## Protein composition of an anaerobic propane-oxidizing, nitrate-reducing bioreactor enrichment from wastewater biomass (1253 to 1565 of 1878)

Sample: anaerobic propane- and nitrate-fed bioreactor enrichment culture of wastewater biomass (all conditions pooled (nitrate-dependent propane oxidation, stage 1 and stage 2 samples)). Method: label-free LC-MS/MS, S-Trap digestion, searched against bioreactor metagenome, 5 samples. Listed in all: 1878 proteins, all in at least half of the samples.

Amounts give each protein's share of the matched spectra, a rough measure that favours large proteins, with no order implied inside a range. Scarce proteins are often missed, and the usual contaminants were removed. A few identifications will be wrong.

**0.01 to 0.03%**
- concoct_bins.tsv.003_00966 – hypothetical protein
- concoct_bins.tsv.003_01571 – hypothetical protein
- concoct_bins.tsv.003_01972 – hypothetical protein
- concoct_bins.tsv.005_02197 – hypothetical protein
- concoct_bins.tsv.005_02435 – Fructose-bisphosphate aldolase class 1
- concoct_bins.tsv.005_03200 – Dodecin
- concoct_bins.tsv.005_04170 – hypothetical protein
- concoct_bins.tsv.005_04375 – N-formyl-4-amino-5-aminomethyl-2-methylpyrimidine deformylase
- concoct_bins.tsv.005_04518 – Chaperone protein DnaK
- concoct_bins.tsv.005_05191 – Periplasmic serine endoprotease DegP
- concoct_bins.tsv.005_05416 – Malate dehydrogenase
- concoct_bins.tsv.005_05840 – ATP-dependent Clp protease proteolytic subunit
- concoct_bins.tsv.005_07805 – hypothetical protein
- concoct_bins.tsv.005_10027 – hypothetical protein
- concoct_bins.tsv.007_01032 – Glutathione-binding protein GsiB
- concoct_bins.tsv.007_02640 – Putative amino-acid ABC transporter-binding protein YhdW
- concoct_bins.tsv.007_03697 – Nitrite reductase
- concoct_bins.tsv.019_01112 – hypothetical protein
- concoct_bins.tsv.026_00019 – hypothetical protein
- concoct_bins.tsv.026_00025 – hypothetical protein
- concoct_bins.tsv.026_00069 – L-Lysine--8-amino-7-oxononanoate transaminase
- concoct_bins.tsv.026_00143 – Phenylalanine--tRNA ligase beta subunit
- concoct_bins.tsv.026_00193 – hypothetical protein
- concoct_bins.tsv.026_00253 – Signal recognition particle protein
- concoct_bins.tsv.026_00273 – hypothetical protein
- concoct_bins.tsv.026_00378 – Carbamoyl-phosphate synthase small chain
- concoct_bins.tsv.026_00387 – S-methyl-5'-thioadenosine phosphorylase
- concoct_bins.tsv.026_00441 – Histidinol-phosphatase
- concoct_bins.tsv.026_00472 – hypothetical protein
- concoct_bins.tsv.026_00484 – GTP cyclohydrolase 1
- concoct_bins.tsv.026_00515 – Putative aliphatic sulfonates-binding protein
- concoct_bins.tsv.026_00540 – NAD(P)H-quinone oxidoreductase subunit 2, chloroplastic
- concoct_bins.tsv.026_00615 – N-acetyl-gamma-glutamyl-phosphate reductase
- concoct_bins.tsv.026_00647 – hypothetical protein
- concoct_bins.tsv.026_00662 – 50S ribosomal protein L13
- concoct_bins.tsv.026_00673 – Protein translocase subunit SecY
- concoct_bins.tsv.026_00688 – 50S ribosomal protein L22
- concoct_bins.tsv.026_00693 – 50S ribosomal protein L3
- concoct_bins.tsv.026_00729 – RNA polymerase-binding transcription factor CarD
- concoct_bins.tsv.026_00744 – Protein-arginine kinase activator protein
- concoct_bins.tsv.026_00751 – Elongation factor G
- concoct_bins.tsv.026_00758 – 3-oxoacyl-[acyl-carrier-protein] reductase FabG
- concoct_bins.tsv.026_00776 – Bifunctional protein PaaZ
- concoct_bins.tsv.026_00809 – Chaperone protein TorD
- concoct_bins.tsv.026_00841 – Ribose-phosphate pyrophosphokinase
- concoct_bins.tsv.026_00885 – Glutamate--tRNA ligase
- concoct_bins.tsv.026_00898 – Putative aliphatic sulfonates-binding protein
- concoct_bins.tsv.026_00962 – S-methyl-5'-thioadenosine phosphorylase
- concoct_bins.tsv.026_00998 – hypothetical protein
- concoct_bins.tsv.026_01037 – Arginine--tRNA ligase
- concoct_bins.tsv.026_01085 – UDP-N-acetyl-D-glucosamine 6-dehydrogenase
- concoct_bins.tsv.026_01086 – Inositol 2-dehydrogenase/D-chiro-inositol 3-dehydrogenase
- concoct_bins.tsv.026_01096 – Acetoin:2,6-dichlorophenolindophenol oxidoreductase subunit beta
- concoct_bins.tsv.026_01136 – 3-keto-5-aminohexanoate cleavage enzyme
- concoct_bins.tsv.026_01185 – hypothetical protein
- concoct_bins.tsv.026_01187 – Flagellar assembly factor FliW
- concoct_bins.tsv.026_01198 – Anaerobic magnesium-protoporphyrin IX monomethyl ester cyclase
- concoct_bins.tsv.026_01289 – hypothetical protein
- concoct_bins.tsv.026_01367 – hypothetical protein
- concoct_bins.tsv.026_01435 – Lon protease 1
- concoct_bins.tsv.026_01462 – hypothetical protein
- concoct_bins.tsv.026_01564 – hypothetical protein
- concoct_bins.tsv.026_01695 – hypothetical protein
- concoct_bins.tsv.026_01768 – Cobalt-precorrin-8 methylmutase
- concoct_bins.tsv.026_01857 – hypothetical protein
- concoct_bins.tsv.026_01920 – hypothetical protein
- concoct_bins.tsv.026_01987 – hypothetical protein
- concoct_bins.tsv.026_02005 – Thiol:disulfide interchange protein DsbD
- concoct_bins.tsv.026_02030 – Delta-aminolevulinic acid dehydratase
- concoct_bins.tsv.026_02032 – hypothetical protein
- concoct_bins.tsv.026_02038 – Methylmalonyl-CoA mutase
- concoct_bins.tsv.026_02099 – Alanine--tRNA ligase
- concoct_bins.tsv.026_02154 – hypothetical protein
- concoct_bins.tsv.026_02174 – hypothetical protein
- concoct_bins.tsv.026_02195 – Probable glycine dehydrogenase (decarboxylating) subunit 2
- concoct_bins.tsv.026_02197 – Dihydrolipoyl dehydrogenase
- concoct_bins.tsv.026_02246 – hypothetical protein
- concoct_bins.tsv.026_02264 – Diaminopimelate decarboxylase
- concoct_bins.tsv.026_02308 – Anaerobic sulfite reductase subunit C
- concoct_bins.tsv.026_02335 – hypothetical protein
- concoct_bins.tsv.026_02377 – Phosphatidylserine decarboxylase proenzyme
- concoct_bins.tsv.026_02442 – Protein RecA
- concoct_bins.tsv.026_02460 – Probable propionyl-CoA carboxylase beta chain 5
- concoct_bins.tsv.026_02480 – CheY-P phosphatase CheX
- concoct_bins.tsv.026_02511 – hypothetical protein
- concoct_bins.tsv.030_sub_01319 – hypothetical protein
- concoct_bins.tsv.030_sub_02438 – hypothetical protein
- concoct_bins.tsv.030_sub_03077 – Elongation factor Tu
- concoct_bins.tsv.030_sub_05500 – hypothetical protein
- concoct_bins.tsv.038_01341 – Glucose starvation-inducible protein B
- concoct_bins.tsv.053_00260 – DNA repair protein RadA
- concoct_bins.tsv.053_00378 – 3-beta-hydroxycholanate 3-dehydrogenase (NAD(+)) 2
- concoct_bins.tsv.053_00491 – Polyribonucleotide nucleotidyltransferase
- concoct_bins.tsv.053_00506 – Elongation factor Ts
- concoct_bins.tsv.053_00946 – hypothetical protein
- concoct_bins.tsv.053_00963 – hypothetical protein
- concoct_bins.tsv.053_01121 – hypothetical protein
- concoct_bins.tsv.053_02218 – hypothetical protein
- concoct_bins.tsv.054_02091 – hypothetical protein
- concoct_bins.tsv.054_02765 – Secretin GspD 2
- concoct_bins.tsv.054_02890 – hypothetical protein
- concoct_bins.tsv.101_00008 – 8-oxoguanine deaminase
- concoct_bins.tsv.101_00063 – Membrane-bound lytic murein transglycosylase F
- concoct_bins.tsv.101_00132 – Glyoxylate/hydroxypyruvate reductase B
- concoct_bins.tsv.101_00133 – F420-dependent glucose-6-phosphate dehydrogenase
- concoct_bins.tsv.101_00148 – hypothetical protein
- concoct_bins.tsv.101_00331 – hypothetical protein
- concoct_bins.tsv.101_00480 – hypothetical protein
- concoct_bins.tsv.101_00549 – hypothetical protein
- concoct_bins.tsv.101_00773 – ATP-dependent 6-phosphofructokinase
- concoct_bins.tsv.101_01180 – Sulfofructose kinase
- concoct_bins.tsv.101_01214 – Methionine import ATP-binding protein MetN 2
- concoct_bins.tsv.101_01232 – Phosphoglucomutase
- concoct_bins.tsv.101_01295 – hypothetical protein
- concoct_bins.tsv.101_01332 – Alpha-1,4-glucan:maltose-1-phosphate maltosyltransferase 1
- concoct_bins.tsv.101_01347 – hypothetical protein
- concoct_bins.tsv.101_01424 – hypothetical protein
- concoct_bins.tsv.101_01483 – hypothetical protein
- concoct_bins.tsv.101_01486 – hypothetical protein
- concoct_bins.tsv.101_01703 – hypothetical protein
- concoct_bins.tsv.101_01718 – Translation initiation factor IF-1
- concoct_bins.tsv.101_01723 – Ribosome hibernation promotion factor
- concoct_bins.tsv.101_01767 – hypothetical protein
- concoct_bins.tsv.101_01786 – Penicillin acylase 2 proenzyme
- concoct_bins.tsv.101_01839 – 30S ribosomal protein S10
- concoct_bins.tsv.101_01843 – 50S ribosomal protein L2
- concoct_bins.tsv.101_01850 – 50S ribosomal protein L14
- concoct_bins.tsv.101_02135 – Putative glyoxylase CFP32
- concoct_bins.tsv.101_02266 – Bacterial non-heme ferritin
- concoct_bins.tsv.101_02285 – 30S ribosomal protein S16
- concoct_bins.tsv.101_02452 – Propionyl-CoA carboxylase beta chain
- concoct_bins.tsv.101_02484 – Putative glutamate--cysteine ligase 2
- concoct_bins.tsv.101_02544 – hypothetical protein
- concoct_bins.tsv.101_02569 – Probable cysteine desulfurase
- concoct_bins.tsv.101_02627 – hypothetical protein
- concoct_bins.tsv.101_02748 – Kynurenine formamidase
- concoct_bins.tsv.101_03068 – hypothetical protein
- concoct_bins.tsv.101_03182 – Alanine dehydrogenase
- concoct_bins.tsv.101_03183 – Probable butyrate:acetyl-CoA coenzyme A-transferase
- concoct_bins.tsv.101_03236 – hypothetical protein
- concoct_bins.tsv.101_03313 – hypothetical protein
- concoct_bins.tsv.101_03316 – hypothetical protein
- concoct_bins.tsv.101_03319 – D-malate dehydrogenase [decarboxylating]
- concoct_bins.tsv.101_03321 – NAD-dependent dihydropyrimidine dehydrogenase subunit PreA
- concoct_bins.tsv.101_03334 – Carboxypeptidase G2
- concoct_bins.tsv.101_03442 – Beta-galactosidase
- concoct_bins.tsv.101_03587 – Cysteine--tRNA ligase
- concoct_bins.tsv.101_03595 – Tyrosine recombinase XerD
- concoct_bins.tsv.101_03656 – ATP synthase gamma chain
- concoct_bins.tsv.101_03660 – ATP synthase subunit b, sodium ion specific
- concoct_bins.tsv.101_03951 – Inosose dehydratase
- concoct_bins.tsv.101_04071 – 1-pyrroline-5-carboxylate dehydrogenase 1
- concoct_bins.tsv.101_04174 – hypothetical protein
- concoct_bins.tsv.101_04178 – Inosine-5'-monophosphate dehydrogenase
- concoct_bins.tsv.101_04186 – hypothetical protein
- concoct_bins.tsv.101_04202 – Threonine--tRNA ligase
- concoct_bins.tsv.101_04257 – hypothetical protein
- concoct_bins.tsv.106_02891 – hypothetical protein
- concoct_bins.tsv.135_01673 – Integration host factor subunit alpha
- concoct_bins.tsv.139_sub_00426 – hypothetical protein
- concoct_bins.tsv.139_sub_00483 – Vitamin B12 transporter BtuB
- concoct_bins.tsv.139_sub_00887 – hypothetical protein
- concoct_bins.tsv.139_sub_00971 – hypothetical protein
- concoct_bins.tsv.139_sub_01120 – hypothetical protein
- concoct_bins.tsv.139_sub_02127 – hypothetical protein
- concoct_bins.tsv.139_sub_02911 – hypothetical protein
- concoct_bins.tsv.139_sub_03034 – Multidrug resistance protein MdtA
- concoct_bins.tsv.146_03171 – Transcriptional regulatory protein LiaR
- concoct_bins.tsv.146_03939 – Isocitrate dehydrogenase
- maxbin_bins.tsv.017_00525 – hypothetical protein
- maxbin_bins.tsv.017_02722 – Peptidoglycan-associated lipoprotein
- maxbin_bins.tsv.038_01221 – hypothetical protein
- maxbin_bins.tsv.041_01027 – Leucine-, isoleucine-, valine-, threonine-, and alanine-binding protein
- maxbin_bins.tsv.041_02927 – UPF0337 protein YjbJ
- maxbin_bins.tsv.041_03131 – Acetoin:2,6-dichlorophenolindophenol oxidoreductase subunit beta
- maxbin_bins.tsv.042_sub_00297 – hypothetical protein
- maxbin_bins.tsv.042_sub_00334 – hypothetical protein
- maxbin_bins.tsv.042_sub_01908 – hypothetical protein
- maxbin_bins.tsv.042_sub_02540 – Glutamate dehydrogenase
- maxbin_bins.tsv.066_sub_00088 – hypothetical protein
- maxbin_bins.tsv.066_sub_03127 – hypothetical protein
- maxbin_bins.tsv.086_sub_04674 – hypothetical protein
- metabat_bins_2.tsv.223_04634 – hypothetical protein
- metabat_bins_2.tsv.223_07584 – hypothetical protein
- metabat_bins_sens.tsv.055_00635 – DNA-binding protein HU 1
- metabat_bins_sens.tsv.055_01102 – hypothetical protein
- metabat_bins_sens.tsv.055_03328 – hypothetical protein
- metabat_bins_sens.tsv.055_03340 – hypothetical protein
- metabat_bins_sens.tsv.055_05544 – hypothetical protein
- metabat_bins_sens.tsv.074_03240 – Assimilatory nitrate reductase catalytic subunit
- metabat_bins_sens.tsv.083_sub_01193 – Outer membrane protein W
- metabat_bins_sens.tsv.083_sub_01727 – hypothetical protein
- metabat_bins_sens.tsv.083_sub_05839 – hypothetical protein
- metabat_bins_sens.tsv.116_sub_00463 – hypothetical protein
- metabat_bins_sens.tsv.116_sub_00670 – hypothetical protein
- metabat_bins_sens.tsv.116_sub_01088 – hypothetical protein
- metabat_bins_sens.tsv.116_sub_01259 – Spore protein SP21
- metabat_bins_sens.tsv.116_sub_01453 – 10 kDa chaperonin
- metabat_bins_sens.tsv.116_sub_01506 – Putative short-chain type dehydrogenase/reductase Rv0148
- metabat_bins_sens.tsv.116_sub_01524 – hypothetical protein
- metabat_bins_sens.tsv.116_sub_01727 – Selenate reductase subunit beta
- metabat_bins_sens.tsv.116_sub_01778 – hypothetical protein
- metabat_bins_sens.tsv.116_sub_02243 – hypothetical protein
- metabat_bins_sens.tsv.116_sub_02640 – Dimethylsulfide dehydrogenase subunit alpha
- metabat_bins_sens.tsv.116_sub_03197 – NADH oxidase
- metabat_bins_sens.tsv.116_sub_03311 – hypothetical protein
- metabat_bins_sspec.tsv.107_03510 – Oligosaccharides import ATP-binding protein MsmX
- rosella_bins.tsv.029_00772 – L-cystine-binding protein FliY
- rosella_bins.tsv.029_01572 – hypothetical protein
- rosella_bins.tsv.029_02981 – hypothetical protein
- rosella_bins.tsv.029_05201 – hypothetical protein
- rosella_bins.tsv.041_05321 – hypothetical protein
- rosella_bins.tsv.057_sub_00098 – Crotonobetainyl-CoA reductase
- rosella_bins.tsv.057_sub_00795 – Leucine-, isoleucine-, valine-, threonine-, and alanine-binding protein
- rosella_bins.tsv.057_sub_02445 – hypothetical protein
- rosella_bins.tsv.057_sub_02693 – UPF0065 protein in clcB-clcD intergenic region
- rosella_bins.tsv.057_sub_02746 – Cbb3-type cytochrome c oxidase subunit CcoP
- rosella_bins.tsv.198_sub_01415 – Vitamin B12 transporter BtuB
- unbin_101671 – 60 kDa chaperonin 1
- unbin_104532 – hypothetical protein
- unbin_138407 – sn-glycerol-3-phosphate-binding periplasmic protein UgpB
- unbin_15023 – hypothetical protein
- unbin_152276 – hypothetical protein
- unbin_165290 – hypothetical protein
- unbin_168237 – hypothetical protein
- unbin_168572 – Putative amino-acid ABC transporter-binding protein YhdW
- unbin_181242 – hypothetical protein
- unbin_270710 – hypothetical protein
- unbin_282568 – Membrane lipoprotein TmpC
- unbin_332157 – L-cystine-binding protein FliY
- unbin_351375 – hypothetical protein
- unbin_373125 – hypothetical protein
- unbin_392427 – hypothetical protein
- unbin_403631 – hypothetical protein
- unbin_42340 – hypothetical protein
- unbin_448296 – hypothetical protein
- unbin_452193 – Vitamin B12 transporter BtuB
- unbin_455485 – hypothetical protein
- unbin_456435 – D-erythrose-4-phosphate dehydrogenase
- unbin_456728 – hypothetical protein
- unbin_45735 – hypothetical protein
- unbin_463046 – hypothetical protein
- unbin_53749 – hypothetical protein
- unbin_76616 – Alpha-keto acid-binding periplasmic protein TakP
- unbin_79799 – Type 3 secretion system secretin
- unbin_93219 – hypothetical protein
- vamb_bins.tsv.100_00530 – 50S ribosomal protein L5
- vamb_bins.tsv.100_00676 – NADP-dependent malic enzyme
- vamb_bins.tsv.100_00969 – hypothetical protein
- vamb_bins.tsv.100_01072 – Vitamin B12 transporter BtuB
- vamb_bins.tsv.100_01989 – hypothetical protein
- vamb_bins.tsv.100_02653 – hypothetical protein
- vamb_bins.tsv.100_02716 – Glyceraldehyde-3-phosphate dehydrogenase 1
- vamb_bins.tsv.210_02516 – Type 3 secretion system secretin
- vamb_bins.tsv.210_02557 – hypothetical protein
- vamb_bins.tsv.270_02753 – Formate dehydrogenase-O major subunit
- vamb_bins.tsv.271_sub_00014 – High-affinity branched-chain amino acid transport ATP-binding protein LivF
- vamb_bins.tsv.271_sub_00240 – hypothetical protein
- vamb_bins.tsv.271_sub_00641 – Periplasmic nitrate reductase
- vamb_bins.tsv.271_sub_00903 – hypothetical protein
- vamb_bins.tsv.271_sub_01004 – Aspartate aminotransferase
- vamb_bins.tsv.271_sub_01057 – DegV domain-containing protein MW1315
- vamb_bins.tsv.271_sub_01113 – Protease PrtS
- vamb_bins.tsv.271_sub_01335 – Triosephosphate isomerase
- vamb_bins.tsv.271_sub_01426 – 10 kDa chaperonin
- vamb_bins.tsv.271_sub_01466 – hypothetical protein
- vamb_bins.tsv.271_sub_01545 – Chaperone protein DnaK
- vamb_bins.tsv.271_sub_01858 – hypothetical protein
- vamb_bins.tsv.271_sub_02043 – hypothetical protein
- vamb_bins.tsv.271_sub_02145 – Inosine-5'-monophosphate dehydrogenase
- vamb_bins.tsv.271_sub_02357 – Universal stress protein Rv2026c
- vamb_bins.tsv.271_sub_02526 – Transaldolase
- vamb_bins.tsv.271_sub_02535 – D-3-phosphoglycerate dehydrogenase
- vamb_bins.tsv.271_sub_02704 – hypothetical protein
- vamb_bins.tsv.271_sub_02978 – Caffeyl-CoA reductase-Etf complex subunit CarD
- vamb_bins.tsv.271_sub_03518 – Peptidyl-lysine N-acetyltransferase Pat

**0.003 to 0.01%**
- concoct_bins.tsv.003_02519 – hypothetical protein
- concoct_bins.tsv.026_00221 – 6-carboxy-5,6,7,8-tetrahydropterin synthase
- concoct_bins.tsv.026_00224 – Aspartate kinase
- concoct_bins.tsv.053_02323 – hypothetical protein
- concoct_bins.tsv.101_00121 – 3-methyl-2-oxobutanoate hydroxymethyltransferase
- concoct_bins.tsv.101_00228 – Pyruvate kinase
- concoct_bins.tsv.101_01188 – Anaerobic glycerol-3-phosphate dehydrogenase subunit B
- concoct_bins.tsv.101_02413 – hypothetical protein
- concoct_bins.tsv.101_02535 – hypothetical protein
- concoct_bins.tsv.101_02873 – hypothetical protein
- concoct_bins.tsv.101_02960 – High-affinity branched-chain amino acid transport ATP-binding protein LivF
- concoct_bins.tsv.101_03218 – hypothetical protein
- concoct_bins.tsv.101_03288 – L-glyceraldehyde 3-phosphate reductase
- concoct_bins.tsv.106_00633 – 30S ribosomal protein S13
- concoct_bins.tsv.139_sub_00449 – hypothetical protein
- concoct_bins.tsv.139_sub_01367 – Type 3 secretion system secretin
- concoct_bins.tsv.139_sub_03308 – hypothetical protein
- maxbin_bins.tsv.015_sub_00324 – hypothetical protein
- maxbin_bins.tsv.031_03636 – Nitrite reductase
- maxbin_bins.tsv.066_sub_02856 – hypothetical protein
- metabat_bins_sens.tsv.116_sub_00926 – hypothetical protein
- metabat_bins_sens.tsv.116_sub_03303 – Acyl-CoA dehydrogenase
- metabat_bins_sspec.tsv.107_01482 – hypothetical protein
- rosella_bins.tsv.057_sub_01341 – hypothetical protein
- unbin_129809 – hypothetical protein
- unbin_17345 – hypothetical protein
- unbin_239990 – hypothetical protein
- unbin_34764 – Pyruvate, phosphate dikinase
- unbin_56483 – hypothetical protein
- unbin_68120 – Periplasmic dipeptide transport protein
- vamb_bins.tsv.100_02379 – Anti-sigma-B factor antagonist
- vamb_bins.tsv.270_03736 – hypothetical protein
- vamb_bins.tsv.271_sub_00994 – Uncharacterized protein Rv1360
- vamb_bins.tsv.271_sub_01852 – hypothetical protein
- vamb_bins.tsv.271_sub_02153 – Pseudouridine-5'-phosphate glycosidase
- vamb_bins.tsv.271_sub_02283 – S-adenosylmethionine synthase
- vamb_bins.tsv.271_sub_03242 – hypothetical protein